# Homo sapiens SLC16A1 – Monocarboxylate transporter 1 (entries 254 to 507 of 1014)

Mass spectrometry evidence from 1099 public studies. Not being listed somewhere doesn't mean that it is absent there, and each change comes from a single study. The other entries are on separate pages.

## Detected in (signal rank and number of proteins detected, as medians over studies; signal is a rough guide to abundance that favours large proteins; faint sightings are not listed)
- liver spheroids	#1700 of 5900 (1 study)
- HEK293 Flp-In cells	#2000 of 8400 (1 study)
- iPSC-derived neural cells	#2000 of 8300 (1 study)
- CD8+ T cell clones	#1200 of 2800 (1 study)
- N/TERT keratinocytes	#1500 of 4700 (1 study)
- SQ20B cells	#1200 of 3200 (1 study)
- IMR-32 cells	#1200 of 3200 (1 study)
- OVCAR-8 cells	#1700 of 6000 (3 studies, 450 to 2100)
- Ewing sarcoma cells	#1900 of 7300 (1 study)
- Huh-7 Lunet cells	#1100 of 2700 (1 study)
- U251 cells	#1600 of 5400 (3 studies, 1200 to 2800)
- MO3.13 cells	#1200 of 3200 (1 study)
- brainstem organoids	#1200 of 3000 (1 study)
- SNU-C5 cells (Homo sapiens with Escherichia coli)	#2100 of 9100 (1 study)
- ALL-SIL cells	#1300 of 3300 (1 study)
- THP-1 cells (Homo sapiens with Semliki Forest virus)	#1500 of 4900 (1 study)
- substantia nigra	#880 of 1600 (1 study)
- iPSC-derived neurons	#1800 of 6800 (6 studies, 1100 to 4700)
- 293T cells	#1600 of 5400 (2 studies, 1200 to 2000)
- ML-2 cells	#1700 of 5800 (1 study)
- LX-2 cells	#1900 of 7300 (2 studies, 1300 to 2500)
- THP-1 cells	#1700 of 5900 (13 studies, middle half 1500 to 1900)
- colon goblet cells	#1800 of 6800 (1 study)
- SET-2 cells	#1700 of 5900 (1 study)
- 293T cells (Homo sapiens with Severe acute respiratory syndrome coronavirus 2)	#1900 of 7600 (1 study)
- PNT1A cells	#1600 of 5300 (1 study)
- HUVEC-CS cells	#1700 of 5900 (1 study)
- MM6 cells	#1700 of 5900 (1 study)
- temporal cortex	#1600 of 5300 (1 study)
- podocytes	#1200 of 2700 (2 studies, 870 to 1400)
- iPSC-derived podocytes	#1300 of 3400 (1 study)
- RPTEC/TERT1 cells	#1400 of 4000 (1 study)
- coronary artery smooth muscle cells	#1300 of 3600 (2 studies, 1300 to 1400)
- colon organoids	#1900 of 7500 (1 study)
- hCMEC/D3 cells	#1700 of 5500 (2 studies, 1400 to 1900)
- NB1 cells	#2100 of 8300 (2 studies, 1700 to 2500)
- GAMG cells	#1900 of 7000 (2 studies, 1600 to 2100)
- Huh7 cells (Homo sapiens with MERS coronavirus)	#1900 of 6900 (1 study)
- AC16 cells	#1800 of 6500 (2 studies, 1700 to 2000)
- patient-derived glioblastoma cells	#1500 of 4100 (1 study)
- OCI-AML3 cells	#1500 of 4300 (3 studies, 690 to 2100)
- LS1034 cells	#2000 of 7900 (1 study)
- LM3 cells	#1700 of 5300 (1 study)
- NCI-H929 cells	#2100 of 8500 (1 study)
- dermal lymphatic endothelial cells	#1600 of 4600 (1 study)
- T-ALL cells	#1600 of 4800 (2 studies, 460 to 2700)
- RPMI-8226 cells	#1800 of 6200 (2 studies, 1400 to 2200)
- liver endothelial cells	#2100 of 8400 (1 study)
- low-grade serous ovarian cancer cells	#1300 of 3400 (1 study)
- MEG-01 cells	#2000 of 7300 (2 studies, 1300 to 2700)
- lung microvascular endothelial cells	#1600 of 4600 (1 study)
- keratinocytes	#1500 of 4100 (6 studies, 1100 to 2100)
- HT-29 cells	#2000 of 7100 (6 studies, 610 to 4200)
- KYSE-270 cells	#2100 of 8300 (1 study)
- GP2d cells	#1800 of 6200 (1 study)
- SGBS preadipocytes	#1200 of 2600 (1 study)
- SaOS-2 cells	#2000 of 7000 (1 study)
- aortic endothelial cells	#1800 of 6100 (2 studies, 1700 to 1900)
- Huh7 cells (Homo sapiens with Dengue virus)	#1000 of 1800 (1 study)
- LNCaP-abl cells	#1000 of 1900 (1 study)
- bronchial epithelial cells (Homo sapiens with Severe acute respiratory syndrome coronavirus 2)	#1700 of 5400 (1 study)
- head and neck squamous cell carcinoma tumor	#2300 of 9200 (1 study)
- A549-ACE2 cells (Homo sapiens with Severe acute respiratory syndrome coronavirus 2)	#1800 of 5700 (3 studies, 1500 to 3800)
- MUTZ-3 cells	#1500 of 4200 (1 study)
- MOLT-16 cells	#1400 of 3400 (1 study)
- myoblasts (Homo sapiens with Zika virus)	#1400 of 3300 (1 study)
- U2OS cells	#1700 of 5000 (19 studies, middle half 1300 to 2300)
- SIG-M5 cells	#1800 of 5800 (1 study)
- NALM-6 cells	#2200 of 8100 (1 study)
- valve interstitial cells	#2100 of 7600 (1 study)
- cortical organoids	#1700 of 4800 (3 studies, 1500 to 2200)
- SKM-1 cells	#1900 of 6000 (1 study)
- colon mucosa	#1600 of 4600 (2 studies, 1000 to 2300)
- SNU-C5 cells	#2200 of 8000 (1 study)
- H9 embryonic stem cells	#1600 of 4600 (1 study)
- A673 cells	#1900 of 5900 (2 studies, 1200 to 2500)
- U1 cells (Homo sapiens with Human immunodeficiency virus 1)	#1900 of 6400 (1 study)
- brown adipocytes	#1300 of 3100 (1 study)
- high-grade glioma	#1600 of 4600 (1 study)
- frontal lobe	#1300 of 3000 (1 study)
- Huh1 cells	#1900 of 5900 (2 studies, 1300 to 2400)
- NCI-H1568 cells	#2100 of 7200 (1 study)
- bladder cancer cell lines	#1700 of 4900 (1 study)
- SK-MEL-28 cells	#2000 of 7000 (2 studies, 1800 to 2300)
- naive pluripotent stem cells	#1600 of 4300 (1 study)
- iPSC-derived microglia	#2000 of 6700 (2 studies, 1600 to 2400)
- A549 cells (Homo sapiens with Influenza A virus)	#2100 of 7100 (4 studies, 1700 to 3000)
- KARPAS-45 cells	#1400 of 3400 (1 study)
- DU145 cells	#2000 of 6200 (2 studies, 1400 to 2500)
- meibomian gland carcinoma cells	#1500 of 3800 (1 study)
- NCI-H1650 cells	#1400 of 3300 (1 study)
- intestinal organoid monolayers (Homo sapiens with microbial community)	#2000 of 6300 (1 study)
- retinal pigment epithelium	#2100 of 7100 (1 study)
- MV4-11 cells	#2000 of 6300 (6 studies, 550 to 3400)
- LS174T cells	#1700 of 4700 (2 studies, 1100 to 2300)
- brain microvascular endothelial cells	#1700 of 4900 (5 studies, 1600 to 2100)
- KGN cells	#1600 of 4100 (3 studies, 1500 to 1700)
- left ventricle myocardium	#1300 of 2700 (2 studies, 960 to 1700)
- lymphoma cell lines	#2400 of 9100 (1 study)
- THP-1 macrophages	#1900 of 5500 (5 studies, 910 to 2700)
- B-ALL cells	#1100 of 1800 (1 study)
- mesenchymal stem cells	#1800 of 5100 (4 studies, 920 to 2900)
- microglia	#2100 of 7200 (1 study)
- HSC-6 cells	#1400 of 3200 (1 study)
- myoblasts	#1500 of 3400 (1 study)
- SK-HEP-1 cells	#1500 of 3600 (1 study)
- HFE cells	#1000 of 1700 (1 study)
- cerebellum	#1500 of 3300 (2 studies, 1400 to 1500)
- LOUCY cells	#1500 of 3600 (1 study)
- 1321N1 cells	#2700 of 11000 (1 study)
- BT12 cells	#1200 of 2400 (1 study)
- RPE1 cells	#1800 of 5100 (2 studies, 1400 to 2200)
- JSQ-3 cells	#1500 of 3300 (1 study)
- endothelial cells	#1700 of 4300 (1 study)
- UMRC-2 cells	#1300 of 2400 (1 study)
- OMM2.3 cells	#1500 of 3300 (1 study)
- Mono-Mac-6 cells	#2000 of 6000 (1 study)
- MKN cells	#1200 of 2200 (1 study)
- skeletal muscle	#1300 of 2400 (10 studies, middle half 920 to 1400)
- NCI-H292 cells	#1200 of 2000 (1 study)
- astrocytes (Homo sapiens with Severe acute respiratory syndrome coronavirus 2)	#1900 of 5600 (1 study)
- double-positive cells	#2000 of 5800 (1 study)
- colon cancer cells	#2000 of 6100 (1 study)
- JHOC-5 cells	#2200 of 6900 (2 studies, 1000 to 3300)
- MKL-1 cells (Homo sapiens with Merkel cell polyomavirus)	#1600 of 3900 (1 study)
- NCI-H2030 cells	#2000 of 5600 (2 studies, 1600 to 2300)
- A549 cells	#2100 of 6300 (27 studies, middle half 1900 to 2700)
- HPB-ALL cells	#1500 of 3200 (1 study)
- colon	#1700 of 4400 (3 studies, 1500 to 2100)
- Huh7 cells (Homo sapiens with Severe acute respiratory syndrome coronavirus 2)	#2300 of 7600 (1 study)
- T cells	#1700 of 4200 (6 studies, 1300 to 2200)
- astrocytes (Homo sapiens with Human immunodeficiency virus 1 with Severe acute respiratory syndrome coronavirus 2)	#2000 of 5600 (1 study)
- 22Rv1 cells	#2000 of 5600 (6 studies, 890 to 3100)
- SUIT-2 cells	#1300 of 2500 (1 study)
- CD8+ CAR-T cells	#2100 of 6400 (1 study)
- OCI cells	#1400 of 2600 (1 study)
- TIG-3 cells	#2200 of 6700 (1 study)
- brainstem	#1700 of 4000 (1 study)
- cerebral cortex	#2000 of 5600 (3 studies, 1800 to 2900)
- DKFZ-BT66 cells	#2000 of 5700 (1 study)
- esophagus	#2100 of 5800 (3 studies, 2100 to 2800)
- umbilical vein endothelial cells	#2000 of 5400 (5 studies, 590 to 3100)
- WM239A cells	#2300 of 7200 (1 study)
- THP-1 cells (Homo sapiens with Mycobacterium marinum)	#1500 of 3100 (1 study)
- skeletal muscle fibers	#1300 of 2400 (5 studies, 980 to 1700)
- PeTa cells	#1700 of 3700 (1 study)
- DAOY cells	#2100 of 5900 (2 studies, 2000 to 2200)
- left atrial appendage	#1300 of 2200 (1 study)
- HMy2.C1R cells	#2400 of 7700 (1 study)
- OCI-AML2 cells	#2000 of 5200 (2 studies, 1300 to 2700)
- subcutaneous adipose tissue	#1900 of 4800 (2 studies, 750 to 3100)
- Huh7 cells (Homo sapiens with Zika virus)	#1200 of 1800 (1 study)
- HCC1937 cells	#1800 of 4100 (1 study)
- BPH1 cells	#1100 of 1600 (1 study)
- 786-O cells	#1300 of 2200 (1 study)
- CD4+ T cells	#2400 of 7700 (2 studies, 1500 to 3400)
- SUP-T1 cells	#1600 of 3100 (1 study)
- bone marrow mesenchymal stromal cells	#1900 of 4800 (2 studies, 1600 to 2300)
- kidney tubular epithelial cells	#2700 of 9200 (1 study)
- liver	#2000 of 4900 (15 studies, middle half 1500 to 2300)
- PL-21 cells	#2100 of 5700 (1 study)
- SW1710 cells	#1400 of 2500 (1 study)
- dermal fibroblasts	#2100 of 5700 (9 studies, middle half 1500 to 2400)
- SK-OV-3 cells	#1900 of 4400 (4 studies, 740 to 2900)
- AGS cells	#2100 of 5300 (3 studies, 1200 to 2500)
- cytotrophoblast progenitor cells	#1500 of 2900 (1 study)
- primary hepatocytes	#2000 of 4900 (3 studies, 690 to 2100)
- stem cell-derived cerebral organoids	#2100 of 5600 (1 study)
- 1BR3-hTERT cells	#2500 of 7400 (1 study)
- skin fibroblasts	#1800 of 3800 (6 studies, 830 to 2500)
- BEAS-2B cells	#2100 of 5100 (2 studies, 1300 to 2800)
- OKF6/TERT1 cells	#1900 of 4100 (1 study)
- ascending colon	#1400 of 2300 (1 study)
- hepatocyte spheroids	#1600 of 3200 (3 studies, 1100 to 1700)
- SH-SY5Y cells	#2500 of 7300 (14 studies, middle half 1700 to 2900)
- tumor pericytes	#2200 of 5600 (1 study)
- AMO-1 cells	#2100 of 5300 (1 study)
- SCC61 cells	#1700 of 3300 (1 study)
- coronary artery endothelial cells	#2000 of 4800 (1 study)
- hippocampal graft (Homo sapiens with Mus musculus)	#2600 of 7600 (1 study)
- occipital artery	#1900 of 4200 (1 study)
- MFM223 and MDA-MB-231 cells	#2500 of 6900 (1 study)
- hepatocytes	#1800 of 3500 (7 studies, 1400 to 2000)
- HepaRG cells	#1500 of 2400 (1 study)
- germinal vesicle oocytes	#2300 of 6000 (1 study)
- MD55A3 cells	#2600 of 7700 (1 study)
- HaCaT cells (Homo sapiens with Human alphaherpesvirus 1)	#2300 of 5800 (1 study)
- SF188 cells	#1600 of 2800 (1 study)
- cardiac fibroblasts	#1900 of 3900 (1 study)
- iPSC-derived cortical neurons	#2200 of 5500 (2 studies, 1700 to 2700)
- AsPC-1 cells	#2000 of 4600 (2 studies, 1600 to 2500)
- HPAC cells	#2400 of 6100 (1 study)
- epithelial cells	#1600 of 2900 (1 study)
- astrocytes	#1900 of 4000 (3 studies, 1600 to 2600)
- glioblastoma cells	#2100 of 5000 (6 studies, 490 to 3300)
- meningioma	#1400 of 2100 (1 study)
- HFF cells infected with parasites (Toxoplasma gondii with Homo sapiens)	#1900 of 4000 (1 study)
- H1688 cells	#1400 of 2200 (1 study)
- SK-N-BE(2) cells	#2500 of 6600 (2 studies, 1000 to 3900)
- pancreatic neuroendocrine neoplasm	#2500 of 7000 (1 study)
- HMC3 cells	#2700 of 8100 (2 studies, 2000 to 3500)
- cardiac organoids	#2200 of 5200 (2 studies, 1400 to 3100)
- temporal artery	#2000 of 4200 (1 study)
- EGI-1 cells	#2400 of 5800 (1 study)
- neurons	#2400 of 5800 (1 study)
- midbrain organoids	#2100 of 4400 (2 studies, 1600 to 2500)
- osteosarcoma cells	#2600 of 7100 (1 study)
- HSMM-C3 cells	#2000 of 4100 (1 study)
- right atrium	#2300 of 5200 (2 studies, 2200 to 2300)
- QBI-293 cells	#2600 of 7000 (1 study)
- C-28/I2 cells	#1900 of 3800 (1 study)
- skin organoid epidermis	#2600 of 7100 (1 study)
- liver metastasis	#2600 of 7000 (1 study)
- SNU-387 cells	#2500 of 6300 (2 studies, 2400 to 2600)
- HPNE cells	#2200 of 4900 (1 study)
- A-498 cells	#2300 of 5300 (2 studies, 1500 to 3100)
- MOLT-4 cells	#2400 of 5600 (2 studies, 1800 to 2900)
- synovial fibroblasts	#2500 of 6000 (1 study)
- thoracic aorta	#2600 of 6800 (1 study)
- MM.1S cells	#2400 of 5600 (6 studies, 1600 to 3900)
- left atrium	#2300 of 5300 (1 study)
- activated CD4+ T cells	#1900 of 3400 (1 study)
- medulloblastoma	#2700 of 7200 (1 study)
- skin	#2200 of 4700 (1 study)
- articular chondrocytes	#2800 of 7200 (1 study)
- OVSAHO cells	#2300 of 5000 (1 study)
- prostate	#1600 of 2500 (1 study)
- MDA-MB-415 cells	#2100 of 4000 (1 study)
- PL45 cells	#1600 of 2500 (1 study)
- MRC-5 cells	#2500 of 5900 (1 study)
- A549 cells (Homo sapiens with Influenza B virus)	#2400 of 5300 (1 study)
- UM-UC-3 cells	#2100 of 4100 (2 studies, 2000 to 2200)
- A549 cells (Homo sapiens with Simian adenovirus Y25 with Severe acute respiratory syndrome coronavirus 2)	#2700 of 6400 (1 study)
- SK-N-SH cells	#1900 of 3300 (1 study)
- LP-1 cells	#3000 of 8100 (1 study)
- A549 cells (Homo sapiens with Severe acute respiratory syndrome coronavirus 2)	#2000 of 3600 (3 studies, 1900 to 2300)
- MRC-5 cells (Homo sapiens with Simian adenovirus Y25 with Severe acute respiratory syndrome coronavirus 2)	#2600 of 5900 (1 study)
- T2 cells	#2300 of 4700 (1 study)
- HPAF-II cells	#2100 of 3800 (2 studies, 1600 to 2600)
- diffuse intrinsic pontine glioma cells	#2100 of 3800 (1 study)
- SW1990 cells	#2800 of 7000 (1 study)
- meninges	#1700 of 2400 (1 study)
- MCF-7 cells	#2900 of 7400 (13 studies, middle half 2100 to 4000)
- prefrontal cortex	#3200 of 8500 (1 study)
- trophectoderm stem cells	#1900 of 3000 (1 study)
- visceral adipose tissue	#1700 of 2500 (1 study)
- EBC-1 cells	#2900 of 7100 (1 study)
- KCNR cells	#3200 of 8700 (1 study)
- 2-cell embryo	#2700 of 6100 (1 study)
- KMS-34 cells	#2400 of 4700 (1 study)
- embryoid bodies	#2900 of 7200 (1 study)
- H4 cells	#2500 of 5100 (1 study)
- skeletal muscle myotubes	#2000 of 3400 (2 studies, 1800 to 2200)
- neuroepithelial stem cells	#2000 of 3200 (1 study)